## Enolase (RHTO_00323) in Rhodotorula toruloides

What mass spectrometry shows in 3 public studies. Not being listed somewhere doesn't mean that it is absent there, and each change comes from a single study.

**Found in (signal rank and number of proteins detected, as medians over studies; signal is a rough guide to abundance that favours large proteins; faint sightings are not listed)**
cultured cells | no. 64 of 2800 (3 studies, 16 to 70)

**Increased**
120 h stationary phase vs 48 h exponential phase — Rhodotorula toruloides cells grown on xylose in batch bioreactors — 1.5-fold (n=3)
168 h late stationary phase vs 48 h exponential phase — Rhodotorula toruloides cells grown on xylose in batch bioreactors — 1.6-fold (n=3)